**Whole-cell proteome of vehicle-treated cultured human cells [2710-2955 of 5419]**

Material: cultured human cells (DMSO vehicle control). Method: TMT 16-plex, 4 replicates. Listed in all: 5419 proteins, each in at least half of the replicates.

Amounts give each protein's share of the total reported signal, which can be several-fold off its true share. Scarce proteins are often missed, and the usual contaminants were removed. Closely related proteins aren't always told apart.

2710. KIAA2013 [Q8IYS2]; 28 ppm
2711. ZNF638 [Q14966]; 28 ppm
2712. RBFOX2 [O43251]; 28 ppm
2713. MICU2 [Q8IYU8]; 28 ppm
2714. ABCC4 [O15439]; 28 ppm
2715. PVR [P15151]; 28 ppm
2716. NDUFS8 [O00217]; 28 ppm
2717. MGST3 [O14880]; 28 ppm
2718. SEMA4B [Q9NPR2]; 28 ppm
2719. MAP7D1 [Q3KQU3]; 28 ppm
2720. ANK2 [Q01484]; 28 ppm
2721. MAGEC2 [Q9UBF1]; 28 ppm
2722. MRPL55 [Q7Z7F7]; 28 ppm
2723. ARID1A [O14497]; 28 ppm
2724. IK [Q13123]; 28 ppm
2725. BCAR1 [P56945]; 28 ppm
2726. NOM1 [Q5C9Z4]; 27 ppm
2727. TMEM9 [Q9P0T7]; 27 ppm
2728. SLC39A7 [Q92504]; 27 ppm
2729. MRPS18A [Q9NVS2]; 27 ppm
2730. POLR1C [O15160]; 27 ppm
2731. MAPK13 [O15264]; 27 ppm
2732. IFI35 [P80217]; 27 ppm
2733. PAK2 [Q13177]; 27 ppm
2734. ADAM8 [P78325]; 27 ppm
2735. NCDN [Q9UBB6]; 27 ppm
2736. PSMB8 [P28062]; 27 ppm
2737. PEX16 [Q9Y5Y5]; 27 ppm
2738. NUDT1 [P36639]; 27 ppm
2739. DCPS [Q96C86]; 27 ppm
2740. TRIM47 [Q96LD4]; 27 ppm
2741. PPP1R10 [Q96QC0]; 27 ppm
2742. PPIL3 [Q9H2H8]; 27 ppm
2743. AFAP1 [Q8N556]; 27 ppm
2744. DBI [P07108]; 27 ppm
2745. NOA1 [Q8NC60]; 27 ppm
2746. GTF2A1 [P52655]; 27 ppm
2747. DHX38 [Q92620]; 27 ppm
2748. RTF2 [Q9BY42]; 27 ppm
2749. VPS33B [Q9H267]; 27 ppm
2750. NUDT9 [Q9BW91]; 27 ppm
2751. SUN2 [Q9UH99]; 27 ppm
2752. ITM2C [Q9NQX7]; 27 ppm
2753. TRRAP [Q9Y4A5]; 27 ppm
2754. TP53I3 [Q53FA7]; 27 ppm
2755. NUDCD2 [Q8WVJ2]; 27 ppm
2756. CETN2 [P41208]; 27 ppm
2757. CASP3 [P42574]; 27 ppm
2758. CEBPB [P17676]; 27 ppm
2759. GOLGA1 [Q92805]; 27 ppm
2760. RRP12 [Q5JTH9]; 27 ppm
2761. SRGAP2 [O75044]; 27 ppm
2762. RTF1 [Q92541]; 27 ppm
2763. OSTF1 [Q92882]; 27 ppm
2764. MFGE8 [Q08431]; 27 ppm
2765. LEMD3 [Q9Y2U8]; 27 ppm
2766. COL5A1 [P20908]; 27 ppm
2767. ELP2 [Q6IA86]; 27 ppm
2768. ZC3H11A [O75152]; 27 ppm
2769. SLC5A3 [P53794]; 27 ppm
2770. PPAT [Q06203]; 27 ppm
2771. ARL1 [P40616]; 27 ppm
2772. GLA [P06280]; 27 ppm
2773. ICMT [O60725]; 27 ppm
2774. FRAS1 [Q86XX4]; 27 ppm
2775. SLC2A3 [P11169]; 26 ppm
2776. CBR3 [O75828]; 26 ppm
2777. MRPS12 [O15235]; 26 ppm
2778. ZDHHC6 [Q9H6R6]; 26 ppm
2779. ATL2 [Q8NHH9]; 26 ppm
2780. NOP53 [Q9NZM5]; 26 ppm
2781. TSG101 [Q99816]; 26 ppm
2782. MORF4L1 [Q9UBU8]; 26 ppm
2783. VAC14 [Q08AM6]; 26 ppm
2784. SLC30A9 [Q6PML9]; 26 ppm
2785. EXOSC4 [Q9NPD3]; 26 ppm
2786. PPHLN1 [Q8NEY8]; 26 ppm
2787. NEU1 [Q99519]; 26 ppm
2788. ZZEF1 [O43149]; 26 ppm
2789. NEMF [O60524]; 26 ppm
2790. POLD2 [P49005]; 26 ppm
2791. TMUB1 [Q9BVT8]; 26 ppm
2792. UBE2D2 [P62837]; 26 ppm
2793. EIF2B3 [Q9NR50]; 26 ppm
2794. WDHD1 [O75717]; 26 ppm
2795. THOC1 [Q96FV9]; 26 ppm
2796. UXS1 [Q8NBZ7]; 26 ppm
2797. UGDH [O60701]; 26 ppm
2798. CD81 [P60033]; 26 ppm
2799. MRPL53 [Q96EL3]; 26 ppm
2800. NAXE [Q8NCW5]; 26 ppm
2801. PUS1 [Q9Y606]; 26 ppm
2802. ABHD14B [Q96IU4]; 26 ppm
2803. HMGN1 [P05114]; 26 ppm
2804. PELP1 [Q8IZL8]; 26 ppm
2805. MGAT1 [P26572]; 26 ppm
2806. HS1BP3 [Q53T59]; 26 ppm
2807. NT5DC2 [Q9H857]; 26 ppm
2808. GATAD2A [Q86YP4]; 26 ppm
2809. ELAC2 [Q9BQ52]; 26 ppm
2810. PTP4A2 [Q12974]; 26 ppm
2811. PTPN2 [P17706]; 26 ppm
2812. RAB3GAP1 [Q15042]; 26 ppm
2813. CYBRD1 [Q53TN4]; 26 ppm
2814. PCM1 [Q15154]; 26 ppm
2815. REXO2 [Q9Y3B8]; 26 ppm
2816. VMA21 [Q3ZAQ7]; 26 ppm
2817. MFSD10 [Q14728]; 26 ppm
2818. SERPINB9 [P50453]; 26 ppm
2819. NDUFA7 [O95182]; 26 ppm
2820. SCFD2 [Q8WU76]; 26 ppm
2821. PRAF2 [O60831]; 26 ppm
2822. RHOT2 [Q8IXI1]; 26 ppm
2823. ALG6 [Q9Y672]; 26 ppm
2824. REEP4 [Q9H6H4]; 26 ppm
2825. EXOSC10 [Q01780]; 26 ppm
2826. ASPSCR1 [Q9BZE9]; 26 ppm
2827. DKK1 [O94907]; 26 ppm
2828. MTIF2 [P46199]; 26 ppm
2829. ISCA2 [Q86U28]; 26 ppm
2830. CISD3 [P0C7P0]; 26 ppm
2831. EDIL3 [O43854]; 25 ppm
2832. NELFA [Q9H3P2]; 25 ppm
2833. TAP1 [Q03518]; 25 ppm
2834. HECTD1 [Q9ULT8]; 25 ppm
2835. CUL5 [Q93034]; 25 ppm
2836. ARL2 [P36404]; 25 ppm
2837. SH3BGRL [O75368]; 25 ppm
2838. MRPL40 [Q9NQ50]; 25 ppm
2839. PFDN1 [O60925]; 25 ppm
2840. CZIB [Q9NWV4]; 25 ppm
2841. RHBDF2 [Q6PJF5]; 25 ppm
2842. UBE2L3 [P68036]; 25 ppm
2843. FZD2 [Q14332]; 25 ppm
2844. LSM4 [Q9Y4Z0]; 25 ppm
2845. IPO11 [Q9UI26]; 25 ppm
2846. RPS6KA4 [O75676]; 25 ppm
2847. MACROD1 [Q9BQ69]; 25 ppm
2848. CRYBG1 [Q9Y4K1]; 25 ppm
2849. PPP1R7 [Q15435]; 25 ppm
2850. PAFAH1B2 [P68402]; 25 ppm
2851. ADAM15 [Q13444]; 25 ppm
2852. PARN [O95453]; 25 ppm
2853. CKS1B [P61024]; 25 ppm
2854. ARFIP2 [P53365]; 25 ppm
2855. VPS51 [Q9UID3]; 25 ppm
2856. LMF2 [Q9BU23]; 25 ppm
2857. TENM3 [Q9P273]; 25 ppm
2858. MAP1LC3B2 [A6NCE7]; 25 ppm
2859. RIGI [O95786]; 25 ppm
2860. TIMMDC1 [Q9NPL8]; 25 ppm
2861. TOP2B [Q02880]; 25 ppm
2862. ARL6IP1 [Q15041]; 25 ppm
2863. CPNE8 [Q86YQ8]; 25 ppm
2864. GOLM2 [Q6P4E1]; 25 ppm
2865. NCBP2 [P52298]; 25 ppm
2866. NEDD8 [Q15843]; 25 ppm
2867. TRMT112 [Q9UI30]; 25 ppm
2868. SRPK1 [Q96SB4]; 25 ppm
2869. MYCBP2 [O75592]; 25 ppm
2870. ZDHHC17 [Q8IUH5]; 25 ppm
2871. WDR6 [Q9NNW5]; 25 ppm
2872. TSPAN3 [O60637]; 25 ppm
2873. ATP6V0A2 [Q9Y487]; 25 ppm
2874. RNF14 [Q9UBS8]; 25 ppm
2875. SMC6 [Q96SB8]; 25 ppm
2876. MAPKAPK2 [P49137]; 25 ppm
2877. GLRX [P35754]; 25 ppm
2878. PTP4A1 [Q93096]; 25 ppm
2879. PARS2 [Q7L3T8]; 24 ppm
2880. GABARAPL1 [Q9H0R8]; 24 ppm
2881. GGCX [P38435]; 24 ppm
2882. DNAJB6 [O75190]; 24 ppm
2883. BLVRB [P30043]; 24 ppm
2884. DCUN1D1 [Q96GG9]; 24 ppm
2885. VPS28 [Q9UK41]; 24 ppm
2886. EPHA7 [Q15375]; 24 ppm
2887. GBP2 [P32456]; 24 ppm
2888. BRIX1 [Q8TDN6]; 24 ppm
2889. FIBP [O43427]; 24 ppm
2890. RIOX1 [Q9H6W3]; 24 ppm
2891. SMARCB1 [Q12824]; 24 ppm
2892. LRP6 [O75581]; 24 ppm
2893. THOC6 [Q86W42]; 24 ppm
2894. NUMB [P49757]; 24 ppm
2895. DUSP3 [P51452]; 24 ppm
2896. UCK2 [Q9BZX2]; 24 ppm
2897. EXOC8 [Q8IYI6]; 24 ppm
2898. PLLP [Q9Y342]; 24 ppm
2899. ANAPC7 [Q9UJX3]; 24 ppm
2900. ERGIC2 [Q96RQ1]; 24 ppm
2901. PPM1B [O75688]; 24 ppm
2902. TNFRSF1A [P19438]; 24 ppm
2903. GLRX5 [Q86SX6]; 24 ppm
2904. DDX24 [Q9GZR7]; 24 ppm
2905. TSSC4 [Q9Y5U2]; 24 ppm
2906. MINPP1 [Q9UNW1]; 24 ppm
2907. BIN1 [O00499]; 24 ppm
2908. PFN2 [P35080]; 24 ppm
2909. SEC16A [O15027]; 24 ppm
2910. PPP4R2 [Q9NY27]; 24 ppm
2911. GABARAPL2 [P60520]; 24 ppm
2912. MRPL21 [Q7Z2W9]; 24 ppm
2913. LPCAT2 [Q7L5N7]; 24 ppm
2914. MTPAP [Q9NVV4]; 24 ppm
2915. MLH1 [P40692]; 24 ppm
2916. AHCTF1 [Q8WYP5]; 24 ppm
2917. GNPAT [O15228]; 24 ppm
2918. TNFRSF10A [O00220]; 24 ppm
2919. RAD21 [O60216]; 24 ppm
2920. NDUFS4 [O43181]; 24 ppm
2921. CDIPT [O14735]; 24 ppm
2922. MAFK [O60675]; 24 ppm
2923. NAA16 [Q6N069]; 24 ppm
2924. MBD3 [O95983]; 24 ppm
2925. NAPB [Q9H115]; 23 ppm
2926. AKAP1 [Q92667]; 23 ppm
2927. ALDH16A1 [Q8IZ83]; 23 ppm
2928. TINAGL1 [Q9GZM7]; 23 ppm
2929. ATP6V1E1 [P36543]; 23 ppm
2930. TMA7 [Q9Y2S6]; 23 ppm
2931. FOXRED1 [Q96CU9]; 23 ppm
2932. FIP1L1 [Q6UN15]; 23 ppm
2933. LZTFL1 [Q9NQ48]; 23 ppm
2934. BICD2 [Q8TD16]; 23 ppm
2935. ZC3H13 [Q5T200]; 23 ppm
2936. CSTB [P04080]; 23 ppm
2937. MICA [Q29983]; 23 ppm
2938. SDC4 [P31431]; 23 ppm
2939. LYPLA1 [O75608]; 23 ppm
2940. GCC1 [Q96CN9]; 23 ppm
2941. NDC80 [O14777]; 23 ppm
2942. RPTOR [Q8N122]; 23 ppm
2943. PRSS23 [O95084]; 23 ppm
2944. C18orf32 [Q8TCD1]; 23 ppm
2945. CCDC127 [Q96BQ5]; 23 ppm
2946. LIMCH1 [Q9UPQ0]; 23 ppm
2947. STRN3 [Q13033]; 23 ppm
2948. MIEN1 [Q9BRT3]; 23 ppm
2949. ELP3 [Q9H9T3]; 23 ppm
2950. PALS1 [Q8N3R9]; 23 ppm
2951. SYPL1 [Q16563]; 23 ppm
2952. NXT2 [Q9NPJ8]; 23 ppm
2953. ANKRD17 [O75179]; 23 ppm
2954. CHLSN [Q9BRJ6]; 23 ppm
2955. EXOC2 [Q96KP1]; 23 ppm